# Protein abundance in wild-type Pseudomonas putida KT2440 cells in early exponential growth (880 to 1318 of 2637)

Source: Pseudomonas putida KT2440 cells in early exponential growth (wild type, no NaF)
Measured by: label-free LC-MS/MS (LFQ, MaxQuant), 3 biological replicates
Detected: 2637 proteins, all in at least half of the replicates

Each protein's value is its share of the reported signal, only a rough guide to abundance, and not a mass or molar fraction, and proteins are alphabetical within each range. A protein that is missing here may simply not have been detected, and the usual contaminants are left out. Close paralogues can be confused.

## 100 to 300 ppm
gene	description
aacs	Acetoacetyl-coenzyme A synthetase
aguA	Agmatine deiminase
algR	Positive alginate biosynthesis regulatory protein
allE	Putative S-ureidoglycine aminohydrolase
amaD	D-lysine oxidase
amgK	N-acetylmuramate/N-acetylglucosamine kinase
amn	AMP nucleosidase
aotP	Arginine/ornithine transport ATP-binding protein AotP
argF	Ornithine carbamoyltransferase
aroB	3-dehydroquinate synthase
aruH	Aminotransferase
astE	Succinylglutamate desuccinylase
atpB	ATP synthase subunit a
bamE	Outer membrane protein assembly factor BamE
bfr-I	Bacterioferritin
bglX	Periplasmic beta-D-glucoside glucohydrolase
bolA	DNA-binding transcriptional dual regulator
calA	Coniferyl alcohol dehydrogenase
cbcX	Choline / betaine / carnitine ABC transporter-substrate binding protein
cbpA	Curved DNA-binding protein
ccoP-I	Cbb3-type cytochrome c oxidase subunit
ccoP-II	Cbb3-type cytochrome c oxidase subunit
cheA	Histidine kinase
cheR2	Chemotaxis protein methyltransferase Cher2
cheY	Response regulator for chemotactic signal transduction
clpV	Protein ClpV1
cobO	Corrinoid adenosyltransferase
corC	Heat shock protein, Co2+ and Mg2+ efflux protein
cra	Catabolite repressor-activator, DNA-binding transcriptional dual regulator
cysD	Sulfate adenylyltransferase subunit 2
cysM	Cysteine synthase
dadX	Alanine racemase, catabolic
dapE	Succinyl-diaminopimelate desuccinylase
dapF	Diaminopimelate epimerase
darP	Dual-action ribosomal maturation protein DarP
dbpA	ATP-dependent RNA helicase, specific for 23S rRNA
dnaB	Replicative DNA helicase
dnaEA	DNA polymerase III subunit alpha
dppA-I	Dipeptide ABC transporter-periplasmic binding protein
dppA-IV	Periplasmic dipeptide transport protein
dxs	1-deoxy-D-xylulose-5-phosphate synthase
fleQ	Transcriptional regulator FleQ
fliN	Flagellar motor switch protein FliN
fliS	Flagellar secretion chaperone FliS
fnrA	DNA-binding transcriptional dual regulator
folP	Dihydropteroate synthase
frmC	S-formylglutathione hydrolase
gcvP1	Glycine dehydrogenase (decarboxylating) 1
gcvP2	Glycine dehydrogenase (decarboxylating) 2
gloB	Hydroxyacylglutathione hydrolase
gltL	Glutamate / aspartate ABC transporter-ATP binding subunit
gmk	Guanylate kinase
gor	Glutathione reductase
gshB	Glutathione synthetase
hutI	Imidazolonepropionase
iscX	Donor of Fe2+ and regulator of cysteine desulfurase activity
ispA	Farnesyl diphosphate synthase
ispF	2-C-methyl-D-erythritol 2,4-cyclodiphosphate synthase
kdsC	3-deoxy-D-manno-octulosonate 8-phosphate phosphatase KdsC
livF-I	High-affinity branched-chain amino acid transport ATP-binding protein
lolD	Lipoprotein-releasing system ATP-binding protein LolD
lon-I	Lon protease
lptC	Lipopolysaccharide export system protein LptC
lpxA	Acyl-[acyl-carrier-protein]--UDP-N-acetylglucosamine O-acyltransferase
lpxB	Lipid-A-disaccharide synthase
lpxD	UDP-3-O-acylglucosamine N-acyltransferase
ltaE	L-threonine aldolase
malQ	4-alpha-glucanotransferase
metH	Methionine synthase
mlaF	Phospholipid ABC transporter ATP-binding subunit
mmsA-I	Methylmalonate-semialdehyde dehydrogenase
mnmE	tRNA modification GTPase MnmE
mraZ	Transcriptional regulator MraZ
mrp	Iron-sulfur cluster carrier protein
mscL	Large-conductance mechanosensitive channel
mupP	N-acetylmuramic acid 6-phosphate phosphatase
murD	UDP-N-acetylmuramoylalanine--D-glutamate ligase
mutS	DNA mismatch repair protein MutS
mvaB	Hydroxymethylglutaryl-CoA lyase
nadK	NAD kinase
nagZ	Beta-hexosaminidase
ndh	NADH dehydrogenase
nudF	ADP-ribose pyrophosphatase
nuoL	NADH:ubiquinone oxidoreductase, membrane subunit L
opdP	Glycine-glutamate dipeptide porin
oprB-I	Porin
orn	Oligoribonuclease
paaJ	3-oxoadipyl-CoA thiolase
pabA	Aminodeoxychorismate synthase / para-aminobenzoate synthase multi-enzyme complex
pagL-I	Lipid A deacylase
pagL-II	Lipid A deacylase
parC	DNA topoisomerase 4 subunit A
patD	Medium chain aldehyde dehydrogenase
pcnB	Poly(A) polymerase I
phaA	Poly(3-hydroxyalkanoate) polymerase 1
phoP	Two component system DNA-binding transcriptional dual regulator
pip	Proline iminopeptidase
pitB	Phosphate transporter
plpB	NLPA lipoprotein
polA	DNA polymerase I
ppx	Exopolyphosphatase
PP_0017	Putative transcriptional regulator
PP_0020	Uncharacterized protein
PP_0063	Putative Lipid A biosynthesis lauroyl acyltransferase
PP_0103	Cytochrome c oxidase subunit 2
PP_0122	DUF2782 domain-containing protein
PP_0159	Putative CoA-transferase family III
PP_0181	TIGR02647 family protein
PP_0183	Glutathione S-transferase
PP_0188	Putative Uroporphyrin-III C-methyltransferase
PP_0228	Serine O-acetyltransferase
PP_0235	Alkyl hydroperoxide reductase C
PP_0335	Glutathione S-transferase family protein
PP_0354	CBS domain protein
PP_0396	UPF0229 protein PP_0396
PP_0488	Putative NADP-dependent dehydrogenase HI_1430
PP_0496	Sodium/alanine symporter
PP_0564	DUF2333 family protein
PP_0576	Putative Lipoprotein
PP_0678	DUF4105 domain-containing protein
PP_0680	Endopeptidase La
PP_0692	CreA protein
PP_0772	Metallo-beta-lactamase family protein
PP_0802	Putative chemotaxis protein
PP_0805	Outer membrane efflux protein
PP_0859	Putative ketoglutaramate omega-amidase
PP_1006	Putative outer membrane heme receptor
PP_1191	S4 domain protein
PP_1207	HIT domain-containing protein
PP_1230	DUF945 domain-containing protein
PP_1272	Putative Multidrug efflux MFS membrane fusion protein
PP_1289	UPF0246 protein PP_1289
PP_1291	PhoH family protein
PP_1322	Putative Lipoprotein
PP_1397	Uncharacterized protein
PP_1423	Uncharacterized protein
PP_1476	YaeQ family protein
PP_1487	Tellurite resistance TerB family protein
PP_1502	OmpA family protein
PP_1635	DNA-binding response regulator
PP_1648	Uncharacterized protein
PP_1658	Nucleoprotein/polynucleotide-associated enzyme
PP_1660	Sorbitol dehydrogenase
PP_1720	Alcohol dehydrogenase, zinc-containing
PP_1779	Lipopolysaccharide ABC export system, ATP-binding protein
PP_1793	Glycosyl transferase, group 2 family protein
PP_1806	Arabinose 5-phosphate isomerase
PP_1821	Glutathione S-transferase family protein
PP_1845	Enoyl-CoA hydratase/isomerase family protein
PP_1901	UPF0434 protein PP_1901
PP_1908	Putative Peptidase
PP_1946	Oxidoreductase, short chain dehydrogenase/reductase family
PP_2081	Putative phosphoenolpyruvate synthase regulatory protein
PP_2111	Putative aerotaxis receptor
PP_2121	Putative Lipoprotein
PP_2130	Putative Soluble lytic transglycosylase
PP_2141	Uncharacterized protein
PP_2147	Peptidoglycan-binding protein CsiV
PP_2213	Putative acyl-CoA synthetase
PP_2223	Uncharacterized protein
PP_2247	Putative Endoribonuclease
PP_2292	Uncharacterized protein
PP_2354	Histidine kinase
PP_2364	Peptidase_M14 domain-containing protein
PP_2370	DUF934 domain-containing protein
PP_2422	CMD domain-containing protein
PP_2437	Putative Acyl-CoA dehydrogenase
PP_2528	O-acetylhomoserine (Thiol)-lyase
PP_2583	Acetyltransferase, GNAT family
PP_2932	Amidase family protein
PP_2942	Response regulator
PP_3024	ATP-binding protein
PP_3128	Putative Exopolysaccharide biosynthesis/transport protein
PP_3134	Transferase
PP_3234	Heat shock protein, HSP20 family
PP_3248	Dyp-type peroxidase family protein
PP_3392	Gamma carbonic anhydrase family protein
PP_3393	CAIB/BAIF family protein
PP_3394	Putative 3-hydroxy-3-methylglutaryl-CoA lyase
PP_3403	Putative Quercetin 2,3-dioxygenase
PP_3492	Short-chain acyl-CoA dehydrogenase
PP_3550	Putative Transcriptional regulator EmrR
PP_3592	Transcriptional regulator, RpiR family
PP_3622	Putative Isoquinoline 1-oxidoreductase, beta subunit
PP_3638	Putative Acyl-CoA dehydrogenase
PP_3691	DNA helicase-related protein
PP_3804	Metal ABC transporter substrate-binding protein
PP_3825	DUF1883 domain-containing protein
PP_3954	C4-dicarboxylate ABC transporter
PP_4018	Acetyltransferase, GNAT family
PP_4109	Uncharacterized protein
PP_4222	Putative SyrP protein
PP_4234	Aldehyde oxidase and xanthine dehydrogenase
PP_4295	TetR family transcriptional regulator
PP_4313	Peptidyl-prolyl cis-trans isomerase
PP_4505	Histidine kinase
PP_4517	YecA family protein
PP_4523	Putative Agmatinase
PP_4535	DUF3732 domain-containing protein
PP_4563	S1 motif domain-containing protein
PP_4573	ATPase, AAA family
PP_4585	RNA methyltransferase, TrmH family
PP_4628	Flavodoxin-like domain-containing protein
PP_4682	Uncharacterized protein
PP_4696	Nitrogen regulation protein NR(I)
PP_4720	Putative RNA binding protein
PP_4798	Putative Membrane-bound lytic murein transglycosylase
PP_4849	Putative DnaK protein
PP_4933	Metal ABC transporter ATPase
PP_5055	Sulfurtransferase
PP_5070	ParA family protein
PP_5099	DUF4426 domain-containing protein
PP_5212	Oxidoreductase, iron-sulfur-binding
PP_5279	Cupin_3 domain-containing protein
PP_5324	Response regulator
PP_5332	Putative glucose-6-phosphate 1-epimerase
PP_5353	Tim44 domain-containing protein
PP_5365	Putative fatty acid methyltransferase
PP_5426	Uncharacterized protein
PP_5439	Uncharacterized protein
PP_5525	Secreted protein
PP_5531	DUF1993 domain-containing protein
PP_5632	Enzyme subunit involved in allo-isoleucine metabolism
PP_5633	Uncharacterized protein
PP_5651	Uncharacterized protein
PP_5710	Lipoprotein
prpF	Aconitate isomerase
purN	Phosphoribosylglycinamide formyltransferase
purU-I	Formyltetrahydrofolate deformylase
puuA-II	Glutamate-putrescine ligase
pvdM	Putative dipeptidase
pvdY	Hydroxyproline acetylase
pydA	Dihydrothymine dehydrogenase
pyrD	Dihydroorotate dehydrogenase (quinone)
queC	7-cyano-7-deazaguanine synthase
queE	7-carboxy-7-deazaguanine synthase
rbsB	Ribose ABC transporter, periplasmic ribose-binding subunit
recR	Recombination protein RecR
rhlE-I	ATP-dependent RNA helicase
ribE	Riboflavin synthase
ribF	Riboflavin biosynthesis protein
rimM	Ribosome maturation factor RimM
rlmB	23S rRNA (guanosine-2'-O-)-methyltransferase RlmB
rlmE	Ribosomal RNA large subunit methyltransferase E
rlmI	Ribosomal RNA large subunit methyltransferase I
rlmL	Ribosomal RNA large subunit methyltransferase K/L
rlmM	Ribosomal RNA large subunit methyltransferase M
rluC	Pseudouridine synthase
rluD	Pseudouridine synthase
rmd	Oxidoreductase Rmd
rnc	Ribonuclease 3
rnd	Ribonuclease D
rnk	Regulator of nucleotide diphosphokinase
rnt	Ribonuclease T
rsmG	Ribosomal RNA small subunit methyltransferase G
rsmH	Ribosomal RNA small subunit methyltransferase H
scpC	Propionyl-CoA:succinate CoA transferase
sctC	Sulfur compound ABC transporter-ATP-binding subunit
secD	Protein translocase subunit SecD
selA	L-seryl-tRNA(Sec) selenium transferase
smc	Chromosome partition protein Smc
smpB	SsrA-binding protein
spuB	Glutamylpolyamine synthetase
tdcG-III	L-serine dehydratase
thiD	Phosphomethylpyrimidine kinase
tldD	Putative protease involved in Microcin B17 maturation and in sensitivity to the DNA gyrase inhibitor LetD
tolQ	Tol-Pal system protein TolQ
tolR	Tol-Pal system protein TolR
trkA	Trk system potassium uptake protein TrkA
trpA	Tryptophan synthase alpha chain
trpC	Indole-3-glycerol phosphate synthase
trpD	Anthranilate phosphoribosyltransferase
truD	tRNA pseudouridine synthase D
trx	Thioredoxin
ttcA	tRNA-cytidine(32) 2-sulfurtransferase
ttuD	Putative hydroxypyruvate reductase
ubiB	Probable protein kinase UbiB
ubiJ	Ubiquinone biosynthesis accessory factor UbiJ
ugpQ	Glycerophosphoryl diester phosphodiesterase
yadG	Putative ABC transporter-ATP binding subunit
ycgM	Putative isomerase/hydrolase
ycgR	Flagellar brake protein YcgR
yciI	Putative enzyme
ydcS	Polyamine ABC transporter, periplasmic polyamine-binding protein
yhfA	Uncharacterized protein

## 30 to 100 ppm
symbol	protein_name
acsA2	Acetyl-coenzyme A synthetase 2
algB	Alginate biosynthesis transcriptional regulatory protein AlgB
algC	Phosphomannomutase/phosphoglucomutase
algQ	Transcriptional regulatory protein AlgQ
alkT	Rubredoxin-NAD(+) reductase
ansA	Type 1 L-asparaginase
aroE	Shikimate dehydrogenase (NADP(+))
aroH	Phospho-2-dehydro-3-deoxyheptonate aldolase
bioA	Adenosylmethionine-8-amino-7-oxononanoate aminotransferase
birA	Bifunctional ligase/repressor BirA
ccmE	Cytochrome c-type biogenesis protein CcmE
cheB1	Protein-glutamate methylesterase/protein-glutamine glutaminase of group 1 operon
cmoA	Carboxy-S-adenosyl-L-methionine synthase
cmpX	Small-conductance mechanosensitive channel
cysG	Siroheme synthase
dacB	D-alanyl-D-alanine carboxypeptidase
dfp	Coenzyme A biosynthesis bifunctional protein CoaBC
dld2	D-lactate dehydrogenase
dnaQ	DNA polymerase III subunit epsilon
dnaX	DNA polymerase III subunit gamma/tau
dxr	1-deoxy-D-xylulose 5-phosphate reductoisomerase
fadD-I	Long-chain-fatty-acid/CoA ligase
fimV	Putative motility protein fimV
flgB	Flagellar basal body rod protein FlgB
folC	Dihydrofolate synthase/folylpolyglutamate synthase
fpr-II	Ferredoxin--NADP(+) reductase
gatC	Aspartyl/glutamyl-tRNA(Asn/Gln) amidotransferase subunit C
glgB	1,4-alpha-glucan branching enzyme GlgB
glgE	Alpha-1,4-glucan:maltose-1-phosphate maltosyltransferase
glgP	Alpha-1,4 glucan phosphorylase
glnE	Bifunctional glutamine synthetase adenylyltransferase/adenylyl-removing enzyme
glxR	Tartronate semialdehyde reductase
gmhB	D-glycero-beta-D-manno-heptose-1,7-bisphosphate 7-phosphatase
guaD	Guanine deaminase
hemH	Ferrochelatase
ilvA-II	L-threonine dehydratase
iscR	DNA-binding transcriptional dual regulator 2Fe-2S cluster IscR
katE	Catalase
leuC	3-isopropylmalate dehydratase large subunit
mdh	Probable malate dehydrogenase
metXS	Homoserine O-succinyltransferase
mgtE	Magnesium transporter MgtE
mlaD	Phospholipid ABC transporter binding protein
mltB	Membrane-bound lytic murein transglycosylase B
moaB-I	Molybdenum cofactor biosynthesis protein B
modA	Molybdate-binding periplasmic protein
moeA	Molybdopterin molybdenumtransferase
moeB	Molybdopterin-synthase adenylyltransferase
msrB	Peptide methionine sulfoxide reductase MsrB
msrC	Free methionine-(R)-sulfoxide reductase
mutL	DNA mismatch repair protein MutL
nadA	Quinolinate synthase
nfnB	6,7-dihydropteridine reductase
nicR	HTH-type transcriptional repressor NicR
nudE	ADP-sugar pyrophosphorylase
opdC	Histidine-specific outer membrane porin D
paaI	Hydroxyphenylacetyl-CoA thioesterase
parE	DNA topoisomerase 4 subunit B
paxB	Toxin secretion ATP-binding protein
pcm	Protein-L-isoaspartate O-methyltransferase
PP_0019	Uncharacterized protein
PP_0091	Putative lipoprotein
PP_0153	YjiS-like domain-containing protein
PP_0179	Putative efflux transporter
PP_0203	Putative dipeptidase
PP_0285	Probable Fe(2+)-trafficking protein
PP_0299	Uncharacterized protein
PP_0430	NMO domain-containing protein
PP_0500	dTDP-4-dehydrorhamnose reductase
PP_0584	Methyl-accepting chemotaxis transducer
PP_0587	3-phosphoglycerate kinase
PP_0658	Homocysteine S-methyltransferase family protein
PP_0708	Putative Betaine-aldehyde dehydrogenase
PP_0777	Glutathione peroxidase
PP_0797	DUF2383 domain-containing protein
PP_0973	Nucleoid-associated protein PP_0973
PP_1026	Peptidase, M23/M37 family
PP_1111	Putative Synthetase
PP_1128	OmpA family protein
PP_1190	DUF1456 family protein
PP_1236	Glycine cleavage system transcriptional repressor
PP_1309	Z-ring associated protein G
PP_1518	DUF4197 domain-containing protein
PP_1523	Uncharacterized protein
PP_1633	Quorum-sensing-regulated virulence factor
PP_1666	DUF2066 domain-containing protein
PP_1689	Putative Long-chain fatty acid transporter
PP_1756	DUF2059 domain-containing protein
PP_1788	Uncharacterized protein
PP_1822	Glutaredoxin domain-containing protein
PP_1876	Putative ATP/GTP-binding protein of the AAA+ family
PP_2233	Hydrolase, isochorismatase family
PP_2257	Putative aerotaxis receptor
PP_2332	Zn_protease domain-containing protein
PP_2420	Outer membrane ferric siderophore receptor
PP_2442	UPF0502 protein PP_2442
PP_2462	Lipoprotein
PP_2474	Glutathione S-transferase family protein
PP_2491	ThiJ/PfpI family protein
PP_2499	RHH_1 domain-containing protein
PP_2867	Pyridine nucleotide-disulphide oxidoreductase family protein
PP_3019	Carbon-nitrogen hydrolase family protein
PP_3157	Histidinol-phosphatase
PP_3190	Ornithine cyclodeaminase/mu-crystallin family protein
PP_3290	Universal stress protein family
PP_3455	Multidrug efflux RND membrane fusion protein
PP_3602	2,5-dioxovalerate dehydrogenase
PP_3636	Putative Sulfonate ABC transporter, periplasmic sulfonate-binding protein
PP_3775	Putative sarcosine oxidase
PP_3930	Glycine zipper domain-containing protein
PP_4198	OmpA family protein
PP_4399	Putative Glutamine synthetase
PP_4435	RidA family protein
PP_4539	Transcriptional regulator, LysR family
PP_4594	Putative Cystathionine gamma-synthase
PP_4776	AsnC family transcriptional regulator
PP_4931	DAO domain-containing protein
PP_4939	Glycosyltransferase family 2 protein
PP_4983	Putative amine oxidase
PP_5039	DUF924 domain-containing protein
PP_5100	dITP/XTP pyrophosphatase
PP_5295	YicC family protein
PP_5304	Putative Lipoprotein
PP_5329	Phosphate-binding protein
PP_5344	Acetyltransferase
PP_5576	Uncharacterized protein
PP_5641	Uncharacterized protein
PP_5658	Uncharacterized protein
PP_5703	Putative type 3 effector HopPmaJ
prfA	Peptide chain release factor 1
ptsP	Phosphoenolpyruvate--protein phosphotransferase
puuB	Gamma-glutamylputrescine oxidase
pyrR	Pyrimidine operon regulatory protein/uracil phosphoribosyltransferase
queF	NADPH-dependent 7-cyano-7-deazaguanine reductase
rbsR	DNA-binding transcriptional repressor
rep	ATP-dependent DNA helicase Rep
rhdA	Sulfurtransferase
rng	Endoribonuclease G (RNAse G)
rpoN	RNA polymerase sigma-54 factor
rsmB	Ribosomal RNA small subunit methyltransferase B
rsmE	Ribosomal RNA small subunit methyltransferase E
rsmI	Ribosomal RNA small subunit methyltransferase I
sad-I	NAD+-dependent succinate semialdehyde dehydrogenase
tesB	Acyl-CoA thioesterase II
thiE	Thiamine-phosphate synthase
treZ	Malto-oligosyltrehalose trehalohydrolase
uvrA	UvrABC system protein A
uvrD	DNA helicase
xenA	XenA
xthA	Exodeoxyribonuclease III / apurinic/apyrimidinic endodeoxyribonuclease VI
ycfH	tRNA D-aminoacylase
yghU	GSH-dependent disulfide bond oxidoreductase
yihS	Aldose-ketose isomerase
ypfJ	Zinc metalloprotease